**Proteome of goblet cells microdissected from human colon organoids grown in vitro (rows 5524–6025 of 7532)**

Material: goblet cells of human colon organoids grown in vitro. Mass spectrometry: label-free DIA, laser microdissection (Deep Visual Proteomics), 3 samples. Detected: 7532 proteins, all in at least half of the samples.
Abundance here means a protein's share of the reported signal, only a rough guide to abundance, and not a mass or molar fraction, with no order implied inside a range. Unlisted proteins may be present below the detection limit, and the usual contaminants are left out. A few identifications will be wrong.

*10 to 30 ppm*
Symbol	Protein
ABHD17B	Alpha/beta hydrolase domain-containing protein 17B
ABO	Histo-blood group ABO system transferase
ACTR3B	Actin-related protein 3B
ADA	Adenosine deaminase
ADGRG1	Adhesion G-protein coupled receptor G1
AFAP1	Actin filament-associated protein 1
AFF4	AF4/FMR2 family member 4
AGFG2	Arf-GAP domain and FG repeat-containing protein 2
AGTRAP	Type-1 angiotensin II receptor-associated protein
AKAP10	A-kinase anchor protein 10, mitochondrial
AKT2	RAC-beta serine/threonine-protein kinase
ALG12	Dol-P-Man:Man(7)GlcNAc(2)-PP-Dol alpha-1,6-mannosyltransferase
ALKBH4	Alpha-ketoglutarate-dependent dioxygenase alkB homolog 4
ALOX5	Polyunsaturated fatty acid 5-lipoxygenase
ANAPC2	Anaphase-promoting complex subunit 2
ANAPC4	Anaphase-promoting complex subunit 4
ANAPC5	Anaphase-promoting complex subunit 5
ANXA9	Annexin A9
AP1AR	AP-1 complex-associated regulatory protein
AP1S2	AP-1 complex subunit sigma-2
AP1S3	AP-1 complex subunit sigma-3
APBB2	Amyloid beta precursor protein binding family B member 2
APTX	Aprataxin
ARG2	Arginase-2, mitochondrial
ARID2	AT-rich interactive domain-containing protein 2
ARIH2	E3 ubiquitin-protein ligase ARIH2
ARK2N	Protein ARK2N
ARL6IP6	ADP-ribosylation factor-like protein 6-interacting protein 6
ARMC8	Armadillo repeat-containing protein 8
ARMH3	Armadillo-like helical domain-containing protein 3
ATF7IP	Activating transcription factor 7-interacting protein 1
ATN1	Atrophin-1
ATP6V0A2	V-type proton ATPase 116 kDa subunit a 2
ATP9B	Probable phospholipid-transporting ATPase IIB
ATPAF2	ATP synthase mitochondrial F1 complex assembly factor 2
BAK1	Bcl-2 homologous antagonist/killer
BHLHE40	Class E basic helix-loop-helix protein 40
BLOC1S6	Biogenesis of lysosome-related organelles complex 1 subunit 6
BORCS7	BLOC-1-related complex subunit 7
BORCS8	BLOC-1-related complex subunit 8
BRD3	Bromodomain-containing protein 3
BRD7	Bromodomain-containing protein 7
BRD8	Bromodomain-containing protein 8
BTNL8	Butyrophilin-like protein 8
C6orf47	Uncharacterized protein C6orf47
C9orf40	Uncharacterized protein C9orf40
CA1	Carbonic anhydrase 1
CABLES1	CDK5 and ABL1 enzyme substrate 1
CAMSAP1	Calmodulin-regulated spectrin-associated protein 1
CASKIN2	Caskin-2
CCDC127	Coiled-coil domain-containing protein 127
CCDC59	Thyroid transcription factor 1-associated protein 26
CCDC85C	Coiled-coil domain-containing protein 85C
CCDC97	Coiled-coil domain-containing protein 97
CD177	CD177 antigen
CD58	Lymphocyte function-associated antigen 3
CD70	CD70 antigen
CD99L2	CD99 antigen-like protein 2
CDC34	Ubiquitin-conjugating enzyme E2 R1
CDK13	Cyclin-dependent kinase 13
CDK5RAP1	Mitochondrial tRNA methylthiotransferase CDK5RAP1
CDS1	Phosphatidate cytidylyltransferase 1
CDYL	Chromodomain Y-like protein
CEACAM6	Cell adhesion molecule CEACAM6
CENPB	Major centromere autoantigen B
CFTR	Cystic fibrosis transmembrane conductance regulator
CHAC2	Glutathione-specific gamma-glutamylcyclotransferase 2
CHAF1A	Chromatin assembly factor 1 subunit A
CHCHD1	Small ribosomal subunit protein mS37
CHD3	Chromodomain-helicase-DNA-binding protein 3
CHGB	Secretogranin-1
CHKA	Choline kinase alpha
CHTF8	Chromosome transmission fidelity protein 8 homolog
CIC	Protein capicua homolog
CLDND1	Claudin domain-containing protein 1
CLEC16A	Protein CLEC16A
CLRN3	Clarin-3
CLSPN	Claspin
CNTROB	Centrobin
COMMD8	COMM domain-containing protein 8
COQ3	Ubiquinone biosynthesis O-methyltransferase, mitochondrial
COQ6	Ubiquinone biosynthesis monooxygenase COQ6, mitochondrial
COQ8B	Atypical kinase COQ8B, mitochondrial
CPA4	Carboxypeptidase A4
CPEB2	Cytoplasmic polyadenylation element-binding protein 2
CPQ	Carboxypeptidase Q
CPSF4	Cleavage and polyadenylation specificity factor subunit 4
CRBN	Protein cereblon
CRLF3	Cytokine receptor-like factor 3
CROT	Peroxisomal carnitine O-octanoyltransferase
CRTC2	CREB-regulated transcription coactivator 2
CSRP2	Cysteine and glycine-rich protein 2
CTDSPL2	CTD small phosphatase-like protein 2
CTNNBIP1	Beta-catenin-interacting protein 1
CUL7	Cullin-7
CYBC1	Cytochrome b-245 chaperone 1
CYP2C18	Cytochrome P450 2C18
CYP2D6	Cytochrome P450 2D6
CYP2J2	Cytochrome P450 2J2
DACH1	Dachshund homolog 1
DAXX	Death domain-associated protein 6
DCAF10	DDB1- and CUL4-associated factor 10
DCAF11	DDB1- and CUL4-associated factor 11
DENND1B	DENN domain-containing protein 1B
DGAT1	Diacylglycerol O-acyltransferase 1
DGUOK	Deoxyguanosine kinase, mitochondrial
DHX32	Putative pre-mRNA-splicing factor ATP-dependent RNA helicase DHX32
DHX33	ATP-dependent RNA helicase DHX33
DIPK2A	Divergent protein kinase domain 2A
DLGAP4	Disks large-associated protein 4
DMAC2	Distal membrane-arm assembly complex protein 2
DMAC2L	ATP synthase subunit s, mitochondrial
DMXL2	DmX-like protein 2
DNAJC5	DnaJ homolog subfamily C member 5
DNM1	Dynamin-1
DPP7	Dipeptidyl peptidase 2
DTX2	Probable E3 ubiquitin-protein ligase DTX2
DUOX2	Dual oxidase 2
DUS1L	tRNA-dihydrouridine(16/17) synthase [NAD(P)(+)]-like
DUSP11	RNA/RNP complex-1-interacting phosphatase
DVL3	Segment polarity protein dishevelled homolog DVL-3
EEPD1	Endonuclease/exonuclease/phosphatase family domain-containing protein 1
EFCAB14	EF-hand calcium-binding domain-containing protein 14
EFEMP2	EGF-containing fibulin-like extracellular matrix protein 2
EGLN3	Prolyl hydroxylase EGLN3
EIF2AK4	eIF-2-alpha kinase GCN2
ELP5	Elongator complex protein 5
EPM2AIP1	EPM2A-interacting protein 1
ERAP2	Endoplasmic reticulum aminopeptidase 2
ERCC2	General transcription and DNA repair factor IIH helicase subunit XPD
ERCC6L	DNA excision repair protein ERCC-6-like
ESS2	Splicing factor ESS-2 homolog
EYA3	Protein phosphatase EYA3
F8A1	40-kDa huntingtin-associated protein
FAM117B	Protein FAM117B
FAM171A1	Protein FAM171A1
FANCI	Fanconi anemia group I protein
FAR1	Fatty acyl-CoA reductase 1
FBXO38	F-box only protein 38
FFAR4	Free fatty acid receptor 4
FGFR1OP2	FGFR1 oncogene partner 2
FGGY	FGGY carbohydrate kinase domain-containing protein
FHIP1A	FHF complex subunit HOOK-interacting protein 1A
FHL1	Four and a half LIM domains protein 1
FILIP1L	Filamin A-interacting protein 1-like
FMN1	Formin-1
FOXJ3	Forkhead box protein J3
FOXP1	Forkhead box protein P1
FPGS	Folylpolyglutamate synthase, mitochondrial
GALNT8	Probable polypeptide N-acetylgalactosaminyltransferase 8
GEMIN6	Gem-associated protein 6
GGT6	Glutathione hydrolase 6
GINS3	DNA replication complex GINS protein PSF3
GLA	Alpha-galactosidase A
GNB1L	Guanine nucleotide-binding protein subunit beta-like protein 1
GNG10	Guanine nucleotide-binding protein G(I)/G(S)/G(O) subunit gamma-10
GNS	N-acetylglucosamine-6-sulfatase
GON7	EKC/KEOPS complex subunit GON7
GORASP1	Golgi reassembly-stacking protein 1
GPC1	Glypican-1
GPLD1	Phosphatidylinositol-glycan-specific phospholipase D
GPNMB	Transmembrane glycoprotein NMB
GSTA4	Glutathione S-transferase A4
GSTT1	Glutathione S-transferase theta-1
GTF2E2	Transcription initiation factor IIE subunit beta
GUCY1B1	Guanylate cyclase soluble subunit beta-1
GUCY2C	Guanylyl cyclase C
H6PD	GDH/6PGL endoplasmic bifunctional protein
HAUS4	HAUS augmin-like complex subunit 4
HAUS5	HAUS augmin-like complex subunit 5
HECA	Headcase protein homolog
HECTD4	Probable E3 ubiquitin-protein ligase HECTD4
HELZ	Probable helicase with zinc finger domain
HELZ2	3'-5' exoribonuclease HELZ2
HHLA2	HERV-H LTR-associating protein 2
HLCS	Biotin--protein ligase
HMG20B	SWI/SNF-related matrix-associated actin-dependent regulator of chromatin subfamily E member 1-related
HMGA2	High mobility group protein HMGI-C
HOOK3	Protein Hook homolog 3
HRAS	GTPase HRas
HSDL1	Inactive hydroxysteroid dehydrogenase-like protein 1
HSPA12A	Heat shock 70 kDa protein 12A
HSPA13	Heat shock 70 kDa protein 13
ICOSLG	ICOS ligand
IDUA	Alpha-L-iduronidase
IFITM3	Interferon-induced transmembrane protein 3
IFNGR1	Interferon gamma receptor 1
IGFBP3	Insulin-like growth factor-binding protein 3
IKBIP	Inhibitor of nuclear factor kappa-B kinase-interacting protein
IMPACT	Protein IMPACT
INAVA	Innate immunity activator protein
ING1	Inhibitor of growth protein 1
INO80	Chromatin-remodeling ATPase INO80
IQGAP3	Ras GTPase-activating-like protein IQGAP3
ITGA1	Integrin alpha-1
ITGB2	Integrin beta-2
JAG1	Protein jagged-1
JMJD6	Bifunctional arginine demethylase and lysyl-hydroxylase JMJD6
KANK4	KN motif and ankyrin repeat domain-containing protein 4
KCNC1	Voltage-gated potassium channel KCNC1
KCTD10	BTB/POZ domain-containing adapter for CUL3-mediated RhoA degradation protein 3
KCTD3	BTB/POZ domain-containing protein KCTD3
KIF13A	Kinesin-like protein KIF13A
KIF21A	Kinesin-like protein KIF21A
KIF22	Kinesin-like protein KIF22
KLF3	Krueppel-like factor 3
KNTC1	Kinetochore-associated protein 1
KRTCAP2	Dolichyl-diphosphooligosaccharide--protein glycosyltransferase subunit KCP2
KTI12	Protein KTI12 homolog
LAMB2	Laminin subunit beta-2
LDAH	Lipid droplet-associated hydrolase
LEFTY1	Left-right determination factor 1
LETMD1	LETM1 domain-containing protein 1
LIN52	Protein lin-52 homolog
LRG1	Leucine-rich alpha-2-glycoprotein
MAB21L4	Protein mab-21-like 4
MAD2L1BP	MAD2L1-binding protein
MAGED1	Melanoma-associated antigen D1
MAGI3	Membrane-associated guanylate kinase, WW and PDZ domain-containing protein 3
MALSU1	Mitochondrial assembly of ribosomal large subunit protein 1
MAOB	Amine oxidase [flavin-containing] B
MAP1B	Microtubule-associated protein 1B
MAP2K7	Dual specificity mitogen-activated protein kinase kinase 7
MAP3K4	Mitogen-activated protein kinase kinase kinase 4
MARVELD3	MARVEL domain-containing protein 3
MASP2	Mannan-binding lectin serine protease 2
MAX	Protein max
MB	Myoglobin
MBD1	Methyl-CpG-binding domain protein 1
MCM3AP	Germinal-center associated nuclear protein
MECOM	Histone-lysine N-methyltransferase MECOM
MECP2	Methyl-CpG-binding protein 2
MED1	Mediator of RNA polymerase II transcription subunit 1
MED12	Mediator of RNA polymerase II transcription subunit 12
MED14	Mediator of RNA polymerase II transcription subunit 14
MED15	Mediator of RNA polymerase II transcription subunit 15
MED20	Mediator of RNA polymerase II transcription subunit 20
MEF2D	Myocyte-specific enhancer factor 2D
MFN1	Mitofusin-1
MGST1	Microsomal glutathione S-transferase 1
MIDEAS	Mitotic deacetylase-associated SANT domain protein
MIEF1	Mitochondrial dynamics protein MIEF1
MINDY1	Ubiquitin carboxyl-terminal hydrolase MINDY-1
MMP19	Matrix metalloproteinase-19
MNAT1	CDK-activating kinase assembly factor MAT1
MRPL30	Large ribosomal subunit protein uL30m
MRPL32	Large ribosomal subunit protein bL32m
MRPL52	Large ribosomal subunit protein mL52
MT-CO3	Cytochrome c oxidase subunit 3
MTARC1	Mitochondrial amidoxime-reducing component 1
MTMR2	Phosphatidylinositol-3,5-bisphosphate 3-phosphatase MTMR2
MTUS1	Microtubule-associated tumor suppressor 1
MYCBP2	E3 ubiquitin-protein ligase MYCBP2
MYO5A	Unconventional myosin-Va
MYORG	Myogenesis-regulating glycosidase
N4BP1	NEDD4-binding protein 1
NAAA	N-acylethanolamine-hydrolyzing acid amidase
NAF1	H/ACA ribonucleoprotein complex non-core subunit NAF1
NAPEPLD	N-acyl-phosphatidylethanolamine-hydrolyzing phospholipase D
NAV1	Neuron navigator 1
NCOA2	Nuclear receptor coactivator 2
NCOA6	Nuclear receptor coactivator 6
NDEL1	Nuclear distribution protein nudE-like 1
NDUFAF5	Arginine-hydroxylase NDUFAF5, mitochondrial
NEB	Nebulin
NEDD4	E3 ubiquitin-protein ligase NEDD4
NEK3	Serine/threonine-protein kinase Nek3
NFX1	Transcriptional repressor NF-X1
NHEJ1	Non-homologous end-joining factor 1
NHLRC3	NHL repeat-containing protein 3
NHSL1	NHS-like protein 1
NIBAN1	Protein Niban 1
NLRX1	NLR family member X1
NME7	Nucleoside diphosphate kinase homolog 7
NMNAT3	Nicotinamide/nicotinic acid mononucleotide adenylyltransferase 3
NOL8	Nucleolar protein 8
NOM1	Nucleolar MIF4G domain-containing protein 1
NOMO2	BOS complex subunit NOMO2
NOS3	Nitric oxide synthase 3
NR2C2	Nuclear receptor subfamily 2 group C member 2
NR2C2AP	Nuclear receptor 2C2-associated protein
NRBF2	Nuclear receptor-binding factor 2
NRP2	Neuropilin-2
NSD2	Histone-lysine N-methyltransferase NSD2
NSMCE3	Non-structural maintenance of chromosomes element 3 homolog
NSMCE4A	Non-structural maintenance of chromosomes element 4 homolog A
NUDT1	Oxidized purine nucleoside triphosphate hydrolase
NUDT18	8-oxo-dGDP phosphatase NUDT18
NXN	Nucleoredoxin
NXPE4	NXPE family member 4
OASL	2'-5'-oligoadenylate synthase-like protein
OBI1	ORC ubiquitin ligase 1
OSTC	Oligosaccharyltransferase complex subunit OSTC
OTUD4	OTU domain-containing protein 4
OVCA2	Esterase OVCA2
OXNAD1	Oxidoreductase NAD-binding domain-containing protein 1
P3H1	Prolyl 3-hydroxylase 1
PARP12	Protein mono-ADP-ribosyltransferase PARP12
PARP9	Protein mono-ADP-ribosyltransferase PARP9
PCBD2	Pterin-4-alpha-carbinolamine dehydratase 2
PCSK1N	ProSAAS
PDE6D	Retinal rod rhodopsin-sensitive cGMP 3',5'-cyclic phosphodiesterase subunit delta
PDK2	[Pyruvate dehydrogenase (acetyl-transferring)] kinase isozyme 2, mitochondrial
PEDS1	Plasmanylethanolamine desaturase 1
PEX11G	Peroxisomal membrane protein 11C
PEX13	Peroxisomal membrane protein PEX13
PGAP1	GPI inositol-deacylase
PHF3	PHD finger protein 3
PI4KB	Phosphatidylinositol 4-kinase beta
PIAS2	E3 SUMO-protein ligase PIAS2
PIGU	GPI-anchor transamidase component PIGU
PIK3R2	Phosphatidylinositol 3-kinase regulatory subunit beta
PLCG2	1-phosphatidylinositol 4,5-bisphosphate phosphodiesterase gamma-2
PLEK	Pleckstrin
PLEKHA2	Pleckstrin homology domain-containing family A member 2
PLPP6	Polyisoprenoid diphosphate/phosphate phosphohydrolase PLPP6
PLXNB1	Plexin-B1
PMF1	Polyamine-modulated factor 1
PNPLA8	Calcium-independent phospholipase A2-gamma
PODXL	Podocalyxin
POLG2	DNA polymerase subunit gamma-2
POLR2F	DNA-directed RNA polymerases I, II, and III subunit RPABC2
POLR2G	DNA-directed RNA polymerase II subunit RPB7
POLR3D	DNA-directed RNA polymerase III subunit RPC4
POU2F1	POU domain, class 2, transcription factor 1
PPARG	Peroxisome proliferator-activated receptor gamma
PPIC	Peptidyl-prolyl cis-trans isomerase C
PPM1H	Protein phosphatase 1H
PPT1	Palmitoyl-protein thioesterase 1
PRKCA	Protein kinase C alpha type
PRKD2	Serine/threonine-protein kinase D2
PROM2	Prominin-2
PRPF18	Pre-mRNA-splicing factor 18
PSMB9	Proteasome subunit beta type-9
PTCD1	Pentatricopeptide repeat-containing protein 1, mitochondrial
PTK2B	Protein-tyrosine kinase 2-beta
PTPN3	Tyrosine-protein phosphatase non-receptor type 3
R3HDM2	R3H domain-containing protein 2
RAB11FIP4	Rab11 family-interacting protein 4
RAB24	Ras-related protein Rab-24
RAB3B	Ras-related protein Rab-3B
RABGAP1L	Rab GTPase-activating protein 1-like
RANBP9	Ran-binding protein 9
RAP2C	Ras-related protein Rap-2c
RAPH1	Ras-associated and pleckstrin homology domains-containing protein 1
RASA2	Ras GTPase-activating protein 2
RASEF	Ras and EF-hand domain-containing protein
RASSF5	Ras association domain-containing protein 5
RBMX2	RNA-binding motif protein, X-linked 2
RBMXL1	RNA binding motif protein, X-linked-like-1
RCCD1	RCC1 domain-containing protein 1
REEP3	Receptor expression-enhancing protein 3
REPIN1	DNA-binding protein REPIN1
RFLNA	Refilin-A
RGPD1/RGPD2	RANBP2-like and GRIP domain-containing protein 1
RHBDD2	Rhomboid domain-containing protein 2
RICTOR	Rapamycin-insensitive companion of mTOR
RILP	Rab-interacting lysosomal protein
RIPK2	Receptor-interacting serine/threonine-protein kinase 2
RMND1	Required for meiotic nuclear division protein 1 homolog
RNF113A	E3 ubiquitin-protein ligase RNF113A
RNF123	E3 ubiquitin-protein ligase RNF123
RNF149	E3 ubiquitin-protein ligase RNF149
RPP25	Ribonuclease P protein subunit p25
RPP38	Ribonuclease P protein subunit p38
RRAGC	Ras-related GTP-binding protein C
RUNDC1	RUN domain-containing protein 1
RWDD1	RWD domain-containing protein 1
RYBP	RING1 and YY1-binding protein
SAMD1	Sterile alpha motif domain-containing protein 1
SATB1	DNA-binding protein SATB1
SBF2	Myotubularin-related protein 13
SCYL3	Protein-associating with the carboxyl-terminal domain of ezrin
SDHAF2	Succinate dehydrogenase assembly factor 2, mitochondrial
SEL1L3	Protein sel-1 homolog 3
SELENOP	Selenoprotein P
SEMA3B	Semaphorin-3B
SENP1	Sentrin-specific protease 1
SEPTIN4	Septin-4
SERPINA3	Alpha-1-antichymotrypsin
SERPINB2	Plasminogen activator inhibitor 2
SETD7	Histone-lysine N-methyltransferase SETD7
SH2D3A	SH2 domain-containing protein 3A
SHKBP1	SH3KBP1-binding protein 1
SIKE1	Suppressor of IKBKE 1
SIPA1L1	Signal-induced proliferation-associated 1-like protein 1
SIRT3	NAD-dependent protein deacetylase sirtuin-3, mitochondrial
SLC19A1	Reduced folate transporter
SLC25A17	Peroxisomal membrane protein PMP34
SLC25A40	Mitochondrial glutathione transporter SLC25A40
SLC29A1	Equilibrative nucleoside transporter 1
SLC35F5	Solute carrier family 35 member F5
SLC39A6	Zinc transporter ZIP6
SMAD3	Mothers against decapentaplegic homolog 3
SMARCA1	SWI/SNF-related matrix-associated actin-dependent regulator of chromatin subfamily A member 1
SMARCD1	SWI/SNF-related matrix-associated actin-dependent regulator of chromatin subfamily D member 1
SMG8	Nonsense-mediated mRNA decay factor SMG8
SMG9	Nonsense-mediated mRNA decay factor SMG9
SMIM22	Small integral membrane protein 22
SMPD3	Sphingomyelin phosphodiesterase 3
SNX33	Sorting nexin-33
SNX7	Sorting nexin-7
SP2	Transcription factor Sp2
SPAG1	Sperm-associated antigen 1
SPATA13	Spermatogenesis-associated protein 13
SPECC1L	Cytospin-A
SPG11	Spatacsin
SPICE1	Spindle and centriole-associated protein 1
SPTB	Spectrin beta chain, erythrocytic
SRA1	Steroid receptor RNA activator 1
SRCAP	Helicase SRCAP
SRGAP1	SLIT-ROBO Rho GTPase-activating protein 1
SSNA1	Microtubule nucleation factor SSNA1
SSU72	RNA polymerase II subunit A C-terminal domain phosphatase SSU72
STAMBPL1	AMSH-like protease
STARD4	StAR-related lipid transfer protein 4
STAT2	Signal transducer and activator of transcription 2
STK3	Serine/threonine-protein kinase 3
STX17	Syntaxin-17
SUDS3	Sin3 histone deacetylase corepressor complex component SDS3
SUMF1	Formylglycine-generating enzyme
SUZ12	Polycomb protein SUZ12
SYBU	Syntabulin
TAB2	TGF-beta-activated kinase 1 and MAP3K7-binding protein 2
TADA3	Transcriptional adapter 3
TAF5	Transcription initiation factor TFIID subunit 5
TAF6	Transcription initiation factor TFIID subunit 6
TAF6L	TAF6-like RNA polymerase II p300/CBP-associated factor-associated factor 65 kDa subunit 6L
TAGLN3	Transgelin-3
TANC2	Protein TANC2
TARBP2	RISC-loading complex subunit TARBP2
TAX1BP1	Tax1-binding protein 1
TBCEL	Tubulin-specific chaperone cofactor E-like protein
TCAF1	TRPM8 channel-associated factor 1
TENT4B	Terminal nucleotidyltransferase 4B
TESK2	Dual specificity testis-specific protein kinase 2
TFCP2L1	Transcription factor CP2-like protein 1
TIMM23	Mitochondrial import inner membrane translocase subunit Tim23
TM9SF1	Transmembrane 9 superfamily member 1
TMED8	Protein TMED8
TMEM102	Transmembrane protein 102
TMEM223	Transmembrane protein 223
TNRC6B	Trinucleotide repeat-containing gene 6B protein
TNS1	Tensin-1
TOP3B	DNA topoisomerase 3-beta-1
TOR1B	Torsin-1B
TOR2A	Torsin-2A
TPX2	Targeting protein for Xklp2
TRAF3IP2	E3 ubiquitin ligase TRAF3IP2
TRAF4	TNF receptor-associated factor 4
TRAF5	TNF receptor-associated factor 5
TRANK1	TPR and ankyrin repeat-containing protein 1
TRAPPC10	Trafficking protein particle complex subunit 10
TRAPPC11	Trafficking protein particle complex subunit 11
TRAPPC2/TRAPPC2B	Trafficking protein particle complex subunit 2
TRIM29	Tripartite motif-containing protein 29
TRIM3	Tripartite motif-containing protein 3
TRMT2A	tRNA (uracil-5-)-methyltransferase homolog A
TSPAN15	Tetraspanin-15
TTI1	TELO2-interacting protein 1 homolog
TUBAL3	Tubulin alpha chain-like 3
TXNL4A	Thioredoxin-like protein 4A
TYMS	Thymidylate synthase
TYW1	S-adenosyl-L-methionine-dependent tRNA 4-demethylwyosine synthase TYW1
TYW5	tRNA wybutosine-synthesizing protein 5
UBE2B	Ubiquitin-conjugating enzyme E2 B
UBE2S	Ubiquitin-conjugating enzyme E2 S
UGT1A8	UDP-glucuronosyltransferase 1A8
UGT2B17	UDP-glucuronosyltransferase 2B17
UHRF2	E3 ubiquitin-protein ligase UHRF2
UQCC1	Ubiquinol-cytochrome c reductase complex assembly factor 1
URB2	Unhealthy ribosome biogenesis protein 2 homolog
USP28	Ubiquitin carboxyl-terminal hydrolase 28
USP36	Ubiquitin carboxyl-terminal hydrolase 36
USP4	Ubiquitin carboxyl-terminal hydrolase 4
USP54	Ubiquitin carboxyl-terminal hydrolase 54
UXS1	UDP-glucuronic acid decarboxylase 1
VCAN	Versican core protein
VEZF1	Vascular endothelial zinc finger 1
VMA22	Vacuolar ATPase assembly protein VMA22
VWA1	von Willebrand factor A domain-containing protein 1
WBP4	WW domain-binding protein 4
WDR4	tRNA (guanine-N(7)-)-methyltransferase non-catalytic subunit WDR4
WDR59	GATOR2 complex protein WDR59
WDR6	tRNA (34-2'-O)-methyltransferase regulator WDR6
WIPI1	WD repeat domain phosphoinositide-interacting protein 1
XYLT2	Xylosyltransferase 2
YBEY	Endoribonuclease YbeY
YIPF5	Protein YIPF5
YTHDF1	YTH domain-containing family protein 1
YY2	Transcription factor YY2
ZBTB7A	Zinc finger and BTB domain-containing protein 7A
ZFAND5	AN1-type zinc finger protein 5
ZFHX3	Zinc finger homeobox protein 3
ZFP36L2	mRNA decay activator protein ZFP36L2
ZG16B	Pancreatic adenocarcinoma up-regulated factor
ZMIZ1	Zinc finger MIZ domain-containing protein 1
ZNF384	Zinc finger protein 384
ZNF609	Zinc finger protein 609
ZNF787	Zinc finger protein 787
ZNF830	Zinc finger protein 830
ZWINT	Outer kinetochore KNL1 complex subunit ZWINT